Proteins in extracellular vesicles released by untreated Mycobacterium abscessus ATCC 19977 in broth culture

Mycobacterium abscessus is a rapidly growing non-tuberculous mycobacterium that causes hard-to-treat lung infections, notably in people with cystic fibrosis. Like other mycobacteria, it sheds membrane vesicles into its surroundings. These vesicles were collected from drug-free broth cultures by successive rounds of differential centrifugation. They serve as the untreated baseline in a study of how the macrolide clarithromycin, which binds the 50S ribosomal subunit, alters vesicle cargo.

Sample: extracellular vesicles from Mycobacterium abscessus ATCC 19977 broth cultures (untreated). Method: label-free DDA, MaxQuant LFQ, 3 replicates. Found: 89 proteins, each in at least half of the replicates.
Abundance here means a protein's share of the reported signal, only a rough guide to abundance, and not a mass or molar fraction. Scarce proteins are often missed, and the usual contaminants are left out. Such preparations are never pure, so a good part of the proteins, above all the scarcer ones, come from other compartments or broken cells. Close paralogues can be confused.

* secA (Protein translocase subunit SecA) — 120000 ppm
* rpmG2 (Large ribosomal subunit protein bL33B) — 110000 ppm
* MAB_2824c (Putative integration host factor (MihF)) — 75000 ppm
* MAB_1013 (Uncharacterized protein) — 74000 ppm
* MAB_3165c (L,D-TPase catalytic domain-containing protein) — 55000 ppm
* MAB_0176 (Antigen 85-A) — 50000 ppm
* MAB_2728c (Hypothetical invasion protein Inv1) — 36000 ppm
* MAB_4240c (Putative membrane protein, MmpL) — 34000 ppm
* rplX (Large ribosomal subunit protein uL24) — 31000 ppm
* MAB_0177 (Antigen 85-A/B/C) — 26000 ppm
* rplK (Large ribosomal subunit protein uL11) — 25000 ppm
* MAB_0974 (Uncharacterized protein) — 23000 ppm
* MAB_3454 (DUF4185 domain-containing protein) — 20000 ppm
* MAB_1511 (Rv2525c-like glycoside hydrolase-like domain-containing protein) — 14000 ppm
* rplU (Large ribosomal subunit protein bL21) — 14000 ppm
* rpsI (30S ribosomal protein S9) — 13000 ppm
* groES (Co-chaperonin GroES) — 12000 ppm, found in 2 of 3
* MAB_1945c (Dihydrolipoamide acetyltransferase component of pyruvate dehydrogenase complex) — 11000 ppm
* rpsJ (Small ribosomal subunit protein uS10) — 9300 ppm
* MAB_4801 (Possible twin-arginine translocation pathway) — 8900 ppm
* rpsQ (30S ribosomal protein S17) — 8800 ppm
* rpsK (Small ribosomal subunit protein uS11) — 8600 ppm
* MAB_2727c (Hypothetical invasion protein Inv2) — 8500 ppm
* rpsP (Small ribosomal subunit protein bS16) — 7400 ppm
* MAB_2679 (Uncharacterized protein) — 7200 ppm
* MAB_2321 (Translation initiation factor IF-3) — 6900 ppm
* MAB_3292c (DNA-binding protein HU homolog) — 6900 ppm
* rpsE (Small ribosomal subunit protein uS5) — 6700 ppm
* MAB_1280c (WXG100 family type VII secretion target) — 6200 ppm
* rplV (Large ribosomal subunit protein uL22) — 6100 ppm
* MAB_4562 (Putative lipoprotein LprO) — 5800 ppm
* infA (Translation initiation factor IF-1) — 5200 ppm
* rpmA (Large ribosomal subunit protein bL27) — 5100 ppm
* rpmB (50S ribosomal protein L28) — 5000 ppm
* rplQ (Large ribosomal subunit protein bL17) — 4900 ppm
* rpsS (Small ribosomal subunit protein uS19) — 4800 ppm
* rplT (Large ribosomal subunit protein bL20) — 4600 ppm
* rplI (Large ribosomal subunit protein bL9) — 4300 ppm
* MAB_2555 (CBM2 domain-containing protein) — 4300 ppm
* rplA (Large ribosomal subunit protein uL1) — 4100 ppm
* MAB_1515c (Alkyl hydroperoxide reductase/ Thiol specific antioxidant/ Mal allergen) — 4000 ppm
* MAB_4537c (L,D-TPase catalytic domain-containing protein) — 4000 ppm
* MAB_1436 (Threonine synthase) — 3900 ppm, found in 2 of 3
* acpP (Acyl carrier protein) — 3800 ppm, found in 2 of 3
* MAB_2312 (Usp domain-containing protein) — 3800 ppm
* MAB_4292 (Putative transcriptional regulator, LuxR family) — 3800 ppm
* rpoC (DNA-directed RNA polymerase subunit beta') — 3700 ppm
* MAB_0545 (Protein lsr2) — 3600 ppm
* groEL (Chaperonin GroEL) — 3300 ppm
* rplB (Large ribosomal subunit protein uL2) — 3000 ppm
* MAB_2779c (Glyceraldehyde-3-phosphate dehydrogenase) — 2900 ppm
* rplO (Large ribosomal subunit protein uL15) — 2900 ppm
* rplE (Large ribosomal subunit protein uL5) — 2900 ppm
* MAB_4442c (Probable acetyl-CoA acyltransferase) — 2700 ppm
* rplM (Large ribosomal subunit protein uL13) — 2500 ppm, found in 2 of 3
* rplC (50S ribosomal protein L3) — 2400 ppm
* MAB_4608 (3-oxoacyl-[acyl-carrier-protein] synthase 1 KasA) — 2300 ppm
* MAB_3643 (Biotin carboxylase) — 2300 ppm
* rpsD (Small ribosomal subunit protein uS4) — 2300 ppm
* rpmE (Large ribosomal subunit protein bL31) — 2300 ppm, found in 2 of 3
* MAB_0978 (Uncharacterized protein) — 2300 ppm
* rplF (Large ribosomal subunit protein uL6) — 2200 ppm
* rpsL (Small ribosomal subunit protein uS12) — 2000 ppm
* rplR (50S ribosomal protein L18) — 2000 ppm
* MAB_0416c (Putative Crp/Fnr-family transriptional regulator) — 1600 ppm
* rpsR.1 (30S ribosomal protein S18) — 1600 ppm
* rplD (50S ribosomal protein L4) — 1600 ppm
* rplW (Large ribosomal subunit protein uL23) — 1600 ppm
* rpsM (Small ribosomal subunit protein uS13) — 1600 ppm
* MAB_3889 (Putative triacylglycerol lipase) — 1500 ppm
* MAB_0944 (Citrate synthase) — 1500 ppm
* MAB_1506c (Enoyl-CoA hydratase 2) — 1400 ppm, found in 2 of 3
* MAB_3269c (Thioredoxin-like_fold domain-containing protein) — 1400 ppm
* rplN (Large ribosomal subunit protein uL14) — 1400 ppm
* ftsE (Cell division ATP-binding protein FtsE) — 1300 ppm, found in 2 of 3
* rpsB (Small ribosomal subunit protein uS2) — 1300 ppm
* rplS (Large ribosomal subunit protein bL19) — 1300 ppm
* tuf (Elongation factor Tu) — 1200 ppm
* rpsG (Small ribosomal subunit protein uS7) — 1100 ppm
* MAB_2722c (Enoyl-[acyl-carrier-protein] reductase) — 1100 ppm
* MAB_4443 (Probable 3-oxoacyl-[acyl-carrier protein] reductase) — 1000 ppm
* MAB_3524c (Aminoglycoside phosphotransferase) — 990 ppm, found in 2 of 3
* rpsH (30S ribosomal protein S8) — 910 ppm
* rplY (50S ribosomal protein L25) — 750 ppm
* rpsC (Small ribosomal subunit protein uS3) — 710 ppm
* clpP (ATP-dependent Clp protease proteolytic subunit) — 610 ppm
* MAB_4095c (Isocitrate lyase) — 580 ppm, found in 2 of 3
* folD (Bifunctional protein FolD) — 350 ppm, found in 2 of 3
* rpoB (DNA-directed RNA polymerase subunit beta) — 220 ppm

The preprotein translocase SecA leads the list, and ribosomal proteins from both subunits recur throughout. Secreted or envelope-associated proteins also rank high, among them the antigen 85 mycolyltransferases, L,D-transpeptidases, an MmpL membrane transporter, a WXG100 type VII secretion substrate and a twin-arginine translocation protein. Vesicles isolated by centrifugation alone can co-pellet ribosomes and other large complexes, so not every protein here is necessarily packaged inside vesicles.